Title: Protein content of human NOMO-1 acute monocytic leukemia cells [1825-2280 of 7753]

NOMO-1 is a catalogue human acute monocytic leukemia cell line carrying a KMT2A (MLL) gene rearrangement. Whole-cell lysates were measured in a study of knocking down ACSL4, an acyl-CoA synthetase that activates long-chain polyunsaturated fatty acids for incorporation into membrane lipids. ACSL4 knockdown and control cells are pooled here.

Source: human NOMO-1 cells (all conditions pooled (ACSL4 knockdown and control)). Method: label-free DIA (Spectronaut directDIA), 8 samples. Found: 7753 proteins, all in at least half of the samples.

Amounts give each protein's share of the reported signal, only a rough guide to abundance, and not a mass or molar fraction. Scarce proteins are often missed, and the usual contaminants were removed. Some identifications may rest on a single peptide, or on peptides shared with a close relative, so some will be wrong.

1825. MACF1 | 59 ppm
1826. GBP2 | 59 ppm
1827. SLC35B2 | 58 ppm
1828. TPRKB | 58 ppm
1829. USP9X | 58 ppm
1830. CHMP5 | 58 ppm
1831. ZC3H11A | 58 ppm
1832. NOC4L | 58 ppm
1833. PRPSAP1 | 58 ppm
1834. MRPS17 | 58 ppm
1835. DRG2 | 58 ppm
1836. LSM14A | 58 ppm
1837. CYFIP1 | 58 ppm
1838. HSPA6 | 58 ppm
1839. GTF3C2 | 58 ppm
1840. TRAPPC4 | 58 ppm
1841. MRPL13 | 58 ppm
1842. VPS26A | 58 ppm
1843. ELP1 | 58 ppm
1844. MMUT | 58 ppm
1845. TFB2M | 58 ppm
1846. THOC6 | 58 ppm
1847. UCK2 | 58 ppm
1848. SUPT5H | 58 ppm
1849. MRPL43 | 58 ppm
1850. CISD2 | 58 ppm
1851. ELOB | 58 ppm
1852. MNDA | 58 ppm
1853. SLC43A3 | 58 ppm
1854. TINF2 | 58 ppm
1855. SLC25A22 | 58 ppm
1856. PSMB10 | 57 ppm
1857. GALNT7 | 57 ppm
1858. EIF2AK2 | 57 ppm
1859. YKT6 | 57 ppm
1860. STK26 | 57 ppm
1861. MCAT | 57 ppm
1862. KDM2A | 57 ppm
1863. UBXN4 | 57 ppm
1864. VPS53 | 57 ppm
1865. NCK1 | 57 ppm
1866. LYPLAL1 | 57 ppm
1867. MPC2 | 57 ppm
1868. CLINT1 | 57 ppm
1869. POLD3 | 57 ppm
1870. RFC1 | 57 ppm
1871. FDXR | 57 ppm
1872. NAE1 | 57 ppm
1873. KIF22 | 57 ppm
1874. ATAD1 | 57 ppm
1875. TK1 | 57 ppm
1876. TBCE | 57 ppm
1877. CSNK2A2 | 57 ppm
1878. SNX1 | 57 ppm
1879. AUP1 | 57 ppm
1880. LACTB2 | 57 ppm
1881. GALE | 57 ppm
1882. DNAAF5 | 57 ppm
1883. PAXX | 56 ppm
1884. PPP1R8 | 56 ppm
1885. CARS2 | 56 ppm
1886. MRPL39 | 56 ppm
1887. NDUFS2 | 56 ppm
1888. CGGBP1 | 56 ppm
1889. MALT1 | 56 ppm
1890. NLRP13 | 56 ppm
1891. SUN2 | 56 ppm
1892. AP3M1 | 56 ppm
1893. HTATSF1 | 56 ppm
1894. RBPJ | 56 ppm
1895. GSPT2 | 56 ppm
1896. PIR | 56 ppm
1897. EIF1 | 56 ppm
1898. NCF1 | 56 ppm
1899. IMPA2 | 56 ppm
1900. GALNT2 | 56 ppm
1901. MRE11 | 56 ppm
1902. EXOSC1 | 56 ppm
1903. EEFSEC | 56 ppm
1904. PPIL3 | 56 ppm
1905. IDH3G | 56 ppm
1906. MRPS16 | 56 ppm
1907. CRKL | 56 ppm
1908. CNIH4 | 56 ppm
1909. DDRGK1 | 56 ppm
1910. EXOSC5 | 55 ppm
1911. M6PR | 55 ppm
1912. FNBP1 | 55 ppm
1913. WDR70 | 55 ppm
1914. ARMC8 | 55 ppm
1915. TIMM23 | 55 ppm
1916. MRPL18 | 55 ppm
1917. UBA3 | 55 ppm
1918. TMCO1 | 55 ppm
1919. MAPK3 | 55 ppm
1920. WDR33 | 55 ppm
1921. LAS1L | 55 ppm
1922. SIGMAR1 | 55 ppm
1923. CYB5R1 | 55 ppm
1924. CASP8 | 55 ppm
1925. VAMP7 | 55 ppm
1926. RAB28 | 55 ppm
1927. CIAPIN1 | 55 ppm
1928. GAPVD1 | 55 ppm
1929. RBM3 | 55 ppm
1930. GMPPA | 55 ppm
1931. PRIM1 | 55 ppm
1932. SDSL | 55 ppm
1933. YARS2 | 54 ppm
1934. RTF1 | 54 ppm
1935. NOP14 | 54 ppm
1936. TRMT1 | 54 ppm
1937. GSTM3 | 54 ppm
1938. SMARCB1 | 54 ppm
1939. RDH13 | 54 ppm
1940. RAE1 | 54 ppm
1941. DPYSL2 | 54 ppm
1942. NUP54 | 54 ppm
1943. COPS5 | 54 ppm
1944. RABGGTA | 54 ppm
1945. RALB | 54 ppm
1946. SLC1A4 | 54 ppm
1947. DOCK8 | 54 ppm
1948. AHCYL1 | 54 ppm
1949. EPHX1 | 54 ppm
1950. ISYNA1 | 54 ppm
1951. MRPL57 | 54 ppm
1952. LSM12 | 54 ppm
1953. RBM17 | 54 ppm
1954. BCCIP | 54 ppm
1955. MRPL24 | 53 ppm
1956. GTPBP10 | 53 ppm
1957. EXOSC7 | 53 ppm
1958. HLA-C | 53 ppm
1959. KCNAB2 | 53 ppm
1960. TAOK1 | 53 ppm
1961. MRM3 | 53 ppm
1962. UTRN | 53 ppm
1963. RAB27B | 53 ppm
1964. FAM98A | 53 ppm
1965. CD38 | 53 ppm
1966. TSPO | 53 ppm
1967. RTCA | 53 ppm
1968. PRPF38A | 53 ppm
1969. NAA25 | 53 ppm
1970. GALNT1 | 53 ppm
1971. PIGT | 53 ppm
1972. POGLUT1 | 53 ppm
1973. DNPH1 | 53 ppm
1974. RHOT1 | 53 ppm
1975. SRP9 | 53 ppm
1976. RHEB | 52 ppm
1977. GCA | 52 ppm
1978. SRPRA | 52 ppm
1979. SPAG9 | 52 ppm
1980. MRPL2 | 52 ppm
1981. MPST | 52 ppm
1982. HIBCH | 52 ppm
1983. IKBIP | 52 ppm
1984. MVD | 52 ppm
1985. TBC1D5 | 52 ppm
1986. ARHGAP17 | 52 ppm
1987. MAP1LC3B2/MAP1LC3B | 52 ppm
1988. GRPEL1 | 52 ppm
1989. LDHC | 52 ppm
1990. SYPL1 | 52 ppm
1991. SPART | 52 ppm
1992. THOC7 | 52 ppm
1993. S100A8 | 52 ppm
1994. PCCA | 52 ppm
1995. LNPEP | 52 ppm
1996. USP11 | 52 ppm
1997. NDUFB6 | 52 ppm
1998. NUP153 | 52 ppm
1999. PAM16 | 52 ppm
2000. CFAP20 | 52 ppm
2001. RTF2 | 52 ppm
2002. PLIN2 | 51 ppm
2003. GFPT1 | 51 ppm
2004. RP2 | 51 ppm
2005. TUBA1C | 51 ppm
2006. SMAP2 | 51 ppm
2007. MRPL4 | 51 ppm
2008. ARHGAP4 | 51 ppm
2009. RNF20 | 51 ppm
2010. BCAT1 | 51 ppm
2011. GABARAP | 51 ppm
2012. ADI1 | 51 ppm
2013. SCPEP1 | 51 ppm
2014. CD74 | 51 ppm
2015. TCEA2 | 51 ppm
2016. AKR1B1 | 51 ppm
2017. TRAPPC1 | 51 ppm
2018. MAPKAPK2 | 51 ppm
2019. CELF2 | 51 ppm
2020. OSBPL8 | 51 ppm
2021. IPO9 | 51 ppm
2022. MAGT1 | 51 ppm
2023. SELENOH | 51 ppm
2024. TFG | 51 ppm
2025. TRIM14 | 51 ppm
2026. NDUFA6 | 51 ppm
2027. MAP2K2 | 51 ppm
2028. CYB561D2 | 51 ppm
2029. CKAP2 | 50 ppm
2030. MTX1 | 50 ppm
2031. FLOT1 | 50 ppm
2032. PIK3R4 | 50 ppm
2033. PURA | 50 ppm
2034. STING1 | 50 ppm
2035. SLC25A40 | 50 ppm
2036. S100A9 | 50 ppm
2037. PPIL4 | 50 ppm
2038. STAMBP | 50 ppm
2039. WDR3 | 50 ppm
2040. PPM1F | 50 ppm
2041. SERPINB2 | 50 ppm
2042. UFL1 | 50 ppm
2043. LRPAP1 | 50 ppm
2044. MEMO1 | 50 ppm
2045. KTN1 | 50 ppm
2046. THUMPD1 | 50 ppm
2047. BTK | 50 ppm
2048. RAB3GAP2 | 50 ppm
2049. DMAC1 | 50 ppm
2050. RELA | 50 ppm
2051. LRBA | 50 ppm
2052. ATP6V1G2 | 50 ppm
2053. TACO1 | 50 ppm
2054. ARHGAP15 | 49 ppm
2055. DIMT1 | 49 ppm
2056. SEC24A | 49 ppm
2057. FNTA | 49 ppm
2058. RB1 | 49 ppm
2059. PPP1R12A | 49 ppm
2060. TM9SF4 | 49 ppm
2061. SNX12 | 49 ppm
2062. CHID1 | 49 ppm
2063. OGT | 49 ppm
2064. NDUFAF3 | 49 ppm
2065. YTHDF2 | 49 ppm
2066. POLR1G | 49 ppm
2067. EIF4G3 | 49 ppm
2068. EHHADH | 49 ppm
2069. ATP6V1D | 49 ppm
2070. ACOT8 | 49 ppm
2071. ECD | 49 ppm
2072. MRPL14 | 49 ppm
2073. CUL4B | 49 ppm
2074. RPLP1 | 49 ppm
2075. MRPS24 | 49 ppm
2076. PPCS | 49 ppm
2077. CCDC6 | 49 ppm
2078. PWP1 | 49 ppm
2079. HK3 | 49 ppm
2080. LPCAT1 | 49 ppm
2081. SNX17 | 49 ppm
2082. OTUD6B | 49 ppm
2083. NDUFS5 | 49 ppm
2084. NUP37 | 48 ppm
2085. TFCP2 | 48 ppm
2086. STK4 | 48 ppm
2087. SLC16A3 | 48 ppm
2088. STRN | 48 ppm
2089. UBE2E2 | 48 ppm
2090. ASF1A | 48 ppm
2091. ZNF593 | 48 ppm
2092. BIRC6 | 48 ppm
2093. GPN1 | 48 ppm
2094. KRR1 | 48 ppm
2095. LSM7 | 48 ppm
2096. EHD3 | 48 ppm
2097. DIP2B | 48 ppm
2098. TMEM65 | 48 ppm
2099. CYB5R2 | 48 ppm
2100. RCSD1 | 48 ppm
2101. OGA | 48 ppm
2102. PDXDC1 | 48 ppm
2103. CHERP | 48 ppm
2104. ACO1 | 48 ppm
2105. SPN | 48 ppm
2106. CDCA8 | 48 ppm
2107. NELFA | 48 ppm
2108. NOB1 | 48 ppm
2109. MATK | 48 ppm
2110. TFB1M | 48 ppm
2111. ELP3 | 48 ppm
2112. GCLC | 48 ppm
2113. MYO1E | 48 ppm
2114. SEPHS1 | 48 ppm
2115. CCDC51 | 48 ppm
2116. PDS5A | 48 ppm
2117. ASPSCR1 | 48 ppm
2118. POLD2 | 48 ppm
2119. SEC22B | 47 ppm
2120. GNA13 | 47 ppm
2121. NUDT3 | 47 ppm
2122. PLRG1 | 47 ppm
2123. MOB1A | 47 ppm
2124. ABCD3 | 47 ppm
2125. MGST3 | 47 ppm
2126. PIP4K2A | 47 ppm
2127. UFM1 | 47 ppm
2128. NAGK | 47 ppm
2129. ME1 | 47 ppm
2130. PMM2 | 47 ppm
2131. SBNO1 | 47 ppm
2132. SLTM | 47 ppm
2133. HSPA13 | 47 ppm
2134. H1-0 | 47 ppm
2135. MESD | 47 ppm
2136. P4HA1 | 47 ppm
2137. UBXN7 | 47 ppm
2138. HSPA14 | 47 ppm
2139. BCS1L | 47 ppm
2140. C11orf98 | 47 ppm
2141. SERPINB1 | 47 ppm
2142. TRMT2A | 47 ppm
2143. SH3BGRL3 | 47 ppm
2144. GSK3B | 47 ppm
2145. PICALM | 47 ppm
2146. EXOSC10 | 47 ppm
2147. MTX2 | 46 ppm
2148. SPCS1 | 46 ppm
2149. DNAJC2 | 46 ppm
2150. POLR2G | 46 ppm
2151. POLE3 | 46 ppm
2152. RNF40 | 46 ppm
2153. ARRB1 | 46 ppm
2154. NUP133 | 46 ppm
2155. HINT1 | 46 ppm
2156. NHLRC2 | 46 ppm
2157. TRNT1 | 46 ppm
2158. PARN | 46 ppm
2159. SHMT1 | 46 ppm
2160. MYG1 | 46 ppm
2161. PTP4A1 | 46 ppm
2162. NEK9 | 46 ppm
2163. AGK | 46 ppm
2164. SCAF8 | 46 ppm
2165. HMGN4 | 46 ppm
2166. DOK3 | 46 ppm
2167. ARPC1A | 46 ppm
2168. SMAP1 | 46 ppm
2169. RBBP5 | 46 ppm
2170. IBA57 | 46 ppm
2171. MRPL21 | 46 ppm
2172. NDUFS7 | 46 ppm
2173. STX7 | 46 ppm
2174. TIMM17B | 46 ppm
2175. GNS | 46 ppm
2176. XRN2 | 46 ppm
2177. TBC1D15 | 46 ppm
2178. PTAR1 | 46 ppm
2179. PMVK | 46 ppm
2180. SEC23A | 46 ppm
2181. TMEM11 | 46 ppm
2182. HAGH | 46 ppm
2183. RER1 | 46 ppm
2184. ENOPH1 | 46 ppm
2185. RDH11 | 46 ppm
2186. MRC2 | 46 ppm
2187. MRPL9 | 46 ppm
2188. PTER | 46 ppm
2189. METAP1 | 46 ppm
2190. CAPN2 | 45 ppm
2191. CDC123 | 45 ppm
2192. GPX4 | 45 ppm
2193. SQSTM1 | 45 ppm
2194. PLCH1 | 45 ppm
2195. PSMD9 | 45 ppm
2196. HACD3 | 45 ppm
2197. IMMP2L | 45 ppm
2198. EIPR1 | 45 ppm
2199. CHMP2A | 45 ppm
2200. TMED4 | 45 ppm
2201. NOP53 | 45 ppm
2202. ISOC2 | 45 ppm
2203. MRPL40 | 45 ppm
2204. MSI2 | 45 ppm
2205. MORF4L2 | 45 ppm
2206. MYH14 | 45 ppm
2207. IWS1 | 45 ppm
2208. PSTPIP2 | 45 ppm
2209. CSNK1A1 | 45 ppm
2210. SPAG7 | 45 ppm
2211. APPL1 | 45 ppm
2212. RAP1GDS1 | 45 ppm
2213. TARS2 | 45 ppm
2214. NAXE | 45 ppm
2215. SERPINB9 | 45 ppm
2216. GNL3 | 45 ppm
2217. FUNDC2 | 45 ppm
2218. ARAP1 | 45 ppm
2219. NOC2L | 45 ppm
2220. GCLM | 45 ppm
2221. RNASE3 | 45 ppm
2222. DERA | 45 ppm
2223. HERC4 | 45 ppm
2224. NXF3 | 45 ppm
2225. PLCG2 | 45 ppm
2226. LYRM7 | 45 ppm
2227. MAP2K3 | 44 ppm
2228. RIF1 | 44 ppm
2229. SKP1 | 44 ppm
2230. CTSA | 44 ppm
2231. SH3BGRL | 44 ppm
2232. RBM5 | 44 ppm
2233. TNFAIP8 | 44 ppm
2234. HMBS | 44 ppm
2235. SKP2 | 44 ppm
2236. IKZF1 | 44 ppm
2237. GATB | 44 ppm
2238. GTF3C3 | 44 ppm
2239. DHX16 | 44 ppm
2240. CLP1 | 44 ppm
2241. DCTN1 | 44 ppm
2242. ABCF2 | 44 ppm
2243. TMEM258 | 44 ppm
2244. ALAD | 44 ppm
2245. RNF2 | 44 ppm
2246. MICU1 | 44 ppm
2247. SPAG5 | 44 ppm
2248. ROMO1 | 44 ppm
2249. SAMD9 | 44 ppm
2250. GABARAPL2 | 44 ppm
2251. IMPDH1 | 44 ppm
2252. MAIP1 | 44 ppm
2253. MRPL34 | 44 ppm
2254. LSM8 | 44 ppm
2255. LDAH | 44 ppm
2256. PBRM1 | 44 ppm
2257. PPP2R5C | 44 ppm
2258. TTC31 | 44 ppm
2259. PRIM2 | 43 ppm
2260. PGRMC2 | 43 ppm
2261. F11R | 43 ppm
2262. LRCH4 | 43 ppm
2263. PM20D2 | 43 ppm
2264. SLX9 | 43 ppm
2265. DCUN1D5 | 43 ppm
2266. BAX | 43 ppm
2267. FCGRT | 43 ppm
2268. SEC16A | 43 ppm
2269. RBM42 | 43 ppm
2270. EIF2D | 43 ppm
2271. MDN1 | 43 ppm
2272. TUBGCP3 | 43 ppm
2273. NUFIP2 | 43 ppm
2274. PDXP | 43 ppm
2275. SEL1L | 43 ppm
2276. DDX54 | 43 ppm
2277. MTRR | 43 ppm
2278. SUMO1 | 43 ppm
2279. ZNF326 | 43 ppm
2280. RMDN1 | 43 ppm